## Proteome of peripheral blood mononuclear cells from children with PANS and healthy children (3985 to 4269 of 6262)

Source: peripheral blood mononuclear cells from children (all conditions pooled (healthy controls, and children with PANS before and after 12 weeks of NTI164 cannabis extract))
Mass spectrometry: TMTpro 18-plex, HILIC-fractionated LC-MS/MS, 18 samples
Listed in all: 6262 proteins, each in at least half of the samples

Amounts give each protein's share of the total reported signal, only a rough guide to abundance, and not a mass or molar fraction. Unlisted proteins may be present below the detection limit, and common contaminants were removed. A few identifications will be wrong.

rank	gene	protein_name	abundance (ppm)
3985	PIKFYVE	1-phosphatidylinositol 3-phosphate 5-kinase	37
3986	NFKBIA	NF-kappa-B inhibitor alpha	37
3987	LEMD3	Inner nuclear membrane protein Man1	37
3988	NOC4L	Nucleolar complex protein 4 homolog	37
3989	PRKRA	Interferon-inducible double-stranded RNA-dependent protein kinase activator A	37
3990	DHPS	Deoxyhypusine synthase	37
3991	SIGLEC9	Sialic acid-binding Ig-like lectin 9	37
3992	INTS13	Integrator complex subunit 13	37
3993	PPP3CB	Serine/threonine-protein phosphatase 2B catalytic subunit beta isoform	37
3994	C5	Complement C5	37
3995	ORM2	Alpha-1-acid glycoprotein 2	37
3996	SP2	Transcription factor Sp2	37
3997	NCAPD2	Condensin complex subunit 1	37
3998	RALGPS2	Ras-specific guanine nucleotide-releasing factor RalGPS2	37
3999	ATP11A	Phospholipid-transporting ATPase IH	37
4000	NOL11	Nucleolar protein 11	37
4001	NFYC	Nuclear transcription factor Y subunit gamma	37
4002	SRPK1	SRSF protein kinase 1	37
4003	FNTB	Protein farnesyltransferase subunit beta	37
4004	TSC1	Hamartin	37
4005	CARD19	Caspase recruitment domain-containing protein 19	37
4006	ITIH3	Inter-alpha-trypsin inhibitor heavy chain H3	37
4007	POLR1E	DNA-directed RNA polymerase I subunit RPA49	36
4008	AHCYL2	Adenosylhomocysteinase 3	36
4009	LEF1	Lymphoid enhancer-binding factor 1	36
4010	SRP19	Signal recognition particle 19 kDa protein	36
4011	PHAX	Phosphorylated adapter RNA export protein	36
4012	MCM3AP	Germinal-center associated nuclear protein	36
4013	PPP4C	Serine/threonine-protein phosphatase 4 catalytic subunit	36
4014	KYAT1	Kynurenine--oxoglutarate transaminase 1	36
4015	IRF9	Interferon regulatory factor 9	36
4016	PRKRIP1	PRKR-interacting protein 1	36
4017	SDC4	Syndecan-4	36
4018	NUP35	Nucleoporin NUP35	36
4019	FOCAD	Focadhesin	36
4020	SELENOP	Selenoprotein P	36
4021	HGH1	Protein HGH1 homolog	36
4022	EIF1AD	Probable RNA-binding protein EIF1AD	36
4023	CD22	B-cell receptor CD22	36
4024	TP53I3	Quinone oxidoreductase PIG3	36
4025	PAG1	Phosphoprotein associated with glycosphingolipid-enriched microdomains 1	36
4026	ZNF622	Cytoplasmic 60S subunit biogenesis factor ZNF622	36
4027	TDP1	Tyrosyl-DNA phosphodiesterase 1	36
4028	CLP1	Polyribonucleotide 5'-hydroxyl-kinase Clp1	36
4029	CASP9	Caspase-9	36
4030	UBQLN2	Ubiquilin-2	36
4031	CHMP3	Charged multivesicular body protein 3	36
4032	GLRX	Glutaredoxin-1	36
4033	UTP11	Probable U3 small nucleolar RNA-associated protein 11	36
4034	LAMTOR2	Ragulator complex protein LAMTOR2	36
4035	EIF4ENIF1	Eukaryotic translation initiation factor 4E transporter	36
4036	BPI	Bactericidal permeability-increasing protein	36
4037	ARL6IP6	ADP-ribosylation factor-like protein 6-interacting protein 6	36
4038	POLR1B	DNA-directed RNA polymerase I subunit RPA2	36
4039	DCTN6	Dynactin subunit 6	36
4040	RHBDF2	Inactive rhomboid protein 2	36
4041	RDH14	Retinol dehydrogenase 14	36
4042	ELP4	Elongator complex protein 4	35
4043	RANBP9	Ran-binding protein 9	35
4044	TLE3	Transducin-like enhancer protein 3	35
4045	SERPINA4	Kallistatin	35
4046	SPATA13	Spermatogenesis-associated protein 13	35
4047	TEX2	Testis-expressed protein 2	35
4048	STRIP2	Striatin-interacting protein 2	35
4049	DNAJC21	DnaJ homolog subfamily C member 21	35
4050	LYPLA2	Acyl-protein thioesterase 2	35
4051	POU2F2	POU domain, class 2, transcription factor 2	35
4052	ABCD1	ATP-binding cassette sub-family D member 1	35
4053	GTF2H1	General transcription factor IIH subunit 1	35
4054	SPRYD4	SPRY domain-containing protein 4	35
4055	GLRX5	Glutaredoxin-related protein 5, mitochondrial	35
4056	PLD4	5'-3' exonuclease PLD4	35
4057	DDHD2	Triacylglycerol hydrolase DDHD2	35
4058	AP1S1	AP-1 complex subunit sigma-1A	35
4059	RSRC2	Arginine/serine-rich coiled-coil protein 2	35
4060	RDH13	Retinol dehydrogenase 13	35
4061	ASCC2	Activating signal cointegrator 1 complex subunit 2	35
4062	STAT5B	Signal transducer and activator of transcription 5B	35
4063	AIG1	Androgen-induced gene 1 protein	35
4064	DAD1	Dolichyl-diphosphooligosaccharide--protein glycosyltransferase subunit DAD1	35
4065	LSM3	U6 snRNA-associated Sm-like protein LSm3	35
4066	HIRIP3	HIRA-interacting protein 3	35
4067	PRPF38A	Pre-mRNA-splicing factor 38A	35
4068	KIAA1143	Uncharacterized protein KIAA1143	35
4069	ST6GAL1	Beta-galactoside alpha-2,6-sialyltransferase 1	35
4070	OSBPL3	Oxysterol-binding protein-related protein 3	35
4071	CD244	Natural killer cell receptor 2B4	35
4072	GSK3B	Glycogen synthase kinase-3 beta	35
4073	RNF113A	E3 ubiquitin-protein ligase RNF113A	35
4074	FAM78A	Protein FAM78A	35
4075	HDHD3	Haloacid dehalogenase-like hydrolase domain-containing protein 3	35
4076	GRSF1	G-rich sequence factor 1	35
4077	GALE	UDP-glucose 4-epimerase	35
4078	IDS	Iduronate 2-sulfatase	35
4079	RPL37A	Large ribosomal subunit protein eL43	35
4080	ZC3H7A	Zinc finger CCCH domain-containing protein 7A	35
4081	NFATC3	Nuclear factor of activated T-cells, cytoplasmic 3	35
4082	RRM2B	Ribonucleoside-diphosphate reductase subunit M2 B	35
4083	CLNS1A	Methylosome subunit pICln	35
4084	SIGIRR	Single Ig IL-1-related receptor	35
4085	XK	Endoplasmic reticulum membrane adapter protein XK	35
4086	NUBP2	Cytosolic Fe-S cluster assembly factor NUBP2	35
4087	IMPA2	Inositol monophosphatase 2	34
4088	SCAF1	Splicing factor, arginine/serine-rich 19	34
4089	MAP4K5	Mitogen-activated protein kinase kinase kinase kinase 5	34
4090	UBAP1	Ubiquitin-associated protein 1	34
4091	LRRC8A	Volume-regulated anion channel subunit LRRC8A	34
4092	CDK17	Cyclin-dependent kinase 17	34
4093	PNPO	Pyridoxine-5'-phosphate oxidase	34
4094	CYB5B	Cytochrome b5 type B	34
4095	CIAO2B	Cytosolic iron-sulfur assembly component 2B	34
4096	VAV2	Guanine nucleotide exchange factor VAV2	34
4097	LTN1	E3 ubiquitin-protein ligase listerin	34
4098	CDK2	Cyclin-dependent kinase 2	34
4099	CEP120	Centrosomal protein of 120 kDa	34
4100	DCAF8	DDB1- and CUL4-associated factor 8	34
4101	ZBTB14	Zinc finger and BTB domain-containing protein 14	34
4102	AVL9	Late secretory pathway protein AVL9 homolog	34
4103	CELF1	CUGBP Elav-like family member 1	34
4104	NFATC2IP	NFATC2-interacting protein	34
4105	APOL2	Apolipoprotein L2	34
4106	GNB5	Guanine nucleotide-binding protein subunit beta-5	34
4107	AKNA	Microtubule organization protein AKNA	34
4108	TRIM4	E3 ubiquitin-protein ligase TRIM4	34
4109	CCN2	CCN family member 2	34
4110	BCAS3	BCAS3 microtubule associated cell migration factor	34
4111	MRPL3	Large ribosomal subunit protein uL3m	34
4112	LIPA	Lysosomal acid lipase/cholesteryl ester hydrolase	34
4113	GMEB2	Glucocorticoid modulatory element-binding protein 2	34
4114	COMMD10	COMM domain-containing protein 10	34
4115	ZBTB11	Zinc finger and BTB domain-containing protein 11	34
4116	RFX1	MHC class II regulatory factor RFX1	34
4117	NIN	Ninein	34
4118	LSG1	Large subunit GTPase 1 homolog	34
4119	SLC25A46	Mitochondrial outer membrane protein SLC25A46	34
4120	GPX7	Glutathione peroxidase 7	34
4121	TMA16	Translation machinery-associated protein 16	34
4122	MMTAG2	Multiple myeloma tumor-associated protein 2	34
4123	PFKFB2	6-phosphofructo-2-kinase/fructose-2,6-bisphosphatase 2	34
4124	MTR	Methionine synthase	34
4125	CEMIP2	Cell surface hyaluronidase CEMIP2	34
4126	TAMM41	Phosphatidate cytidylyltransferase, mitochondrial	34
4127	ATP5MJ	ATP synthase F(0) complex subunit j, mitochondrial	34
4128	BLOC1S3	Biogenesis of lysosome-related organelles complex 1 subunit 3	34
4129	LAMTOR5	Ragulator complex protein LAMTOR5	34
4130	NACC1	Nucleus accumbens-associated protein 1	34
4131	L2HGDH	L-2-hydroxyglutarate dehydrogenase, mitochondrial	34
4132	STARD3NL	STARD3 N-terminal-like protein	34
4133	BCL7B	B-cell CLL/lymphoma 7 protein family member B	33
4134	CLPTM1	Putative lipid scramblase CLPTM1	33
4135	CHD1L	Chromodomain-helicase-DNA-binding protein 1-like	33
4136	UMAD1	UBAP1-MVB12-associated (UMA)-domain containing protein 1	33
4137	USP34	Ubiquitin carboxyl-terminal hydrolase 34	33
4138	INTS2	Integrator complex subunit 2	33
4139	OPA3	Optic atrophy 3 protein	33
4140	SUN1	SUN domain-containing protein 1	33
4141	DNAH5	Dynein axonemal heavy chain 5	33
4142	BTN3A2	Butyrophilin subfamily 3 member A2	33
4143	SMARCD1	SWI/SNF-related matrix-associated actin-dependent regulator of chromatin subfamily D member 1	33
4144	GNE	Bifunctional UDP-N-acetylglucosamine 2-epimerase/N-acetylmannosamine kinase	33
4145	POLR2H	DNA-directed RNA polymerases I, II, and III subunit RPABC3	33
4146	IGLV2-8	Immunoglobulin lambda variable 2-8	33
4147	LAMTOR1	Ragulator complex protein LAMTOR1	33
4148	NRM	Nurim	33
4149	GNG2	Guanine nucleotide-binding protein G(I)/G(S)/G(O) subunit gamma-2	33
4150	RIOK3	Serine/threonine-protein kinase RIO3	33
4151	ARHGAP35	Rho GTPase-activating protein 35	33
4152	MFSD6	Major facilitator superfamily domain-containing protein 6	33
4153	SNRPD1	Small nuclear ribonucleoprotein Sm D1	33
4154	IDUA	Alpha-L-iduronidase	33
4155	CNPY4	Protein canopy homolog 4	33
4156	ENY2	Transcription and mRNA export factor ENY2	33
4157	MRPS26	Small ribosomal subunit protein mS26	33
4158	SLC43A3	Equilibrative nucleobase transporter 1	33
4159	TUBB6	Tubulin beta-6 chain	33
4160	TIMM8A	Mitochondrial import inner membrane translocase subunit Tim8 A	33
4161	PON2	Serum paraoxonase/arylesterase 2	33
4162	GOSR1	Golgi SNAP receptor complex member 1	33
4163	DPH6	Diphthine--ammonia ligase	33
4164	AMDHD2	N-acetylglucosamine-6-phosphate deacetylase	33
4165	GGACT	Gamma-glutamylaminecyclotransferase	33
4166	SURF4	Surfeit locus protein 4	33
4167	CLPTM1L	Lipid scramblase CLPTM1L	33
4168	NCOR2	Nuclear receptor corepressor 2	33
4169	RPF2	Ribosome production factor 2 homolog	33
4170	PHC3	Polyhomeotic-like protein 3	33
4171	DNAJA4	DnaJ homolog subfamily A member 4	33
4172	PHF23	PHD finger protein 23	33
4173	TRAFD1	TRAF-type zinc finger domain-containing protein 1	33
4174	NME7	Nucleoside diphosphate kinase homolog 7	33
4175	ARF5	ADP-ribosylation factor 5	33
4176	KGD4	Alpha-ketoglutarate dehydrogenase component 4	33
4177	LGMN	Legumain	33
4178	TRAPPC6B	Trafficking protein particle complex subunit 6B	33
4179	JAGN1	Protein jagunal homolog 1	33
4180	NRAS	GTPase NRas	33
4181	GBA2	Non-lysosomal glucosylceramidase	33
4182	RAB33B	Ras-related protein Rab-33B	33
4183	GPR107	Protein GPR107	33
4184	EOGT	EGF domain-specific O-linked N-acetylglucosamine transferase	33
4185	MMAB	Corrinoid adenosyltransferase MMAB	33
4186	KIAA0930	Uncharacterized protein KIAA0930	32
4187	PHF2	Lysine-specific demethylase PHF2	32
4188	HDAC3	Histone deacetylase 3	32
4189	LAS1L	Ribosomal biogenesis protein LAS1L	32
4190	ZDHHC3	Palmitoyltransferase ZDHHC3	32
4191	CTBP2	C-terminal-binding protein 2	32
4192	NDUFA5	NADH dehydrogenase [ubiquinone] 1 alpha subcomplex subunit 5	32
4193	GCSAML	Germinal center-associated signaling and motility-like protein	32
4194	CASP2	Caspase-2	32
4195	SLA2	Src-like-adapter 2	32
4196	ERO1B	ERO1-like protein beta	32
4197	MARK3	MAP/microtubule affinity-regulating kinase 3	32
4198	BRPF1	Peregrin	32
4199	OTUD4	OTU domain-containing protein 4	32
4200	MED16	Mediator of RNA polymerase II transcription subunit 16	32
4201	GTPBP10	GTP-binding protein 10	32
4202	LARP4B	La-related protein 4B	32
4203	AAMP	Angio-associated migratory cell protein	32
4204	RPE	Ribulose-phosphate 3-epimerase	32
4205	MOCS3	Adenylyltransferase and sulfurtransferase MOCS3	32
4206	BCAT1	Branched-chain-amino-acid aminotransferase, cytosolic	32
4207	RAPGEF2	Rap guanine nucleotide exchange factor 2	32
4208	AIMP2	Aminoacyl tRNA synthase complex-interacting multifunctional protein 2	32
4209	RILP	Rab-interacting lysosomal protein	32
4210	FPGT	Fucose-1-phosphate guanylyltransferase	32
4211	BLOC1S5	Biogenesis of lysosome-related organelles complex 1 subunit 5	32
4212	UPP1	Uridine phosphorylase 1	32
4213	SDF2	Stromal cell-derived factor 2	32
4214	EMC7	Endoplasmic reticulum membrane protein complex subunit 7	32
4215	LAS2	Lung adenoma susceptibility protein 2	32
4216	ALDH3B1	Aldehyde dehydrogenase family 3 member B1	32
4217	SAR1B	Small COPII coat GTPase SAR1B	32
4218	CD8B	T-cell surface glycoprotein CD8 beta chain	32
4219	HDAC4	Histone deacetylase 4	32
4220	NT5E	5'-nucleotidase	32
4221	SNX15	Sorting nexin-15	32
4222	PSEN1	Presenilin-1	32
4223	MICALL1	MICAL-like protein 1	32
4224	STX3	Syntaxin-3	32
4225	CRTC1	CREB-regulated transcription coactivator 1	32
4226	AHSP	Alpha-hemoglobin-stabilizing protein	32
4227	TRIP4	Activating signal cointegrator 1	32
4228	APIP	Methylthioribulose-1-phosphate dehydratase	32
4229	TMOD1	Tropomodulin-1	32
4230	HNMT	Histamine N-methyltransferase	32
4231	CRTAP	Cartilage-associated protein	32
4232	PEX19	Peroxisomal biogenesis factor 19	32
4233	DPP8	Dipeptidyl peptidase 8	32
4234	ATXN3	Ataxin-3	32
4235	EXOSC1	Exosome complex component CSL4	32
4236	LYSMD3	LysM and putative peptidoglycan-binding domain-containing protein 3	32
4237	NLRC4	NLR family CARD domain-containing protein 4	32
4238	MDP1	Magnesium-dependent phosphatase 1	32
4239	DUS1L	tRNA-dihydrouridine(16/17) synthase [NAD(P)(+)]-like	32
4240	MKRN2	E3 ubiquitin-protein ligase makorin-2	31
4241	DTD1	D-aminoacyl-tRNA deacylase 1	31
4242	HMGN1	Non-histone chromosomal protein HMG-14	31
4243	NCDN	Neurochondrin	31
4244	STX17	Syntaxin-17	31
4245	EGLN1	Egl nine homolog 1	31
4246	KCTD10	BTB/POZ domain-containing adapter for CUL3-mediated RhoA degradation protein 3	31
4247	MAPK13	Mitogen-activated protein kinase 13	31
4248	CCDC51	Mitochondrial potassium channel	31
4249	TRAPPC5	Trafficking protein particle complex subunit 5	31
4250	RBMS3/RBMS1	RNA-binding motif, single-stranded-interacting protein 3	31
4251	EXOSC4	Exosome complex component RRP41	31
4252	TMEM87A	Transmembrane protein 87A	31
4253	NAA35	N-alpha-acetyltransferase 35, NatC auxiliary subunit	31
4254	NELFA	Negative elongation factor A	31
4255	POLB	DNA polymerase beta	31
4256	LRCH1	Leucine-rich repeat and calponin homology domain-containing protein 1	31
4257	WDR24	GATOR2 complex protein WDR24	31
4258	ZFP91	E3 ubiquitin-protein ligase ZFP91	31
4259	SLC39A7	Zinc transporter SLC39A7	31
4260	TRANK1	TPR and ankyrin repeat-containing protein 1	31
4261	UBL5	Ubiquitin-like protein 5	31
4262	HPS1	BLOC-3 complex member HPS1	31
4263	SCARF1	Scavenger receptor class F member 1	31
4264	NSD1	Histone-lysine N-methyltransferase, H3 lysine-36 specific	31
4265	PAWR	PRKC apoptosis WT1 regulator protein	31
4266	DCAF11	DDB1- and CUL4-associated factor 11	31
4267	RCOR1	REST corepressor 1	31
4268	SAP30BP	SAP30-binding protein	31
4269	CTDSP1	Carboxy-terminal domain RNA polymerase II polypeptide A small phosphatase 1	31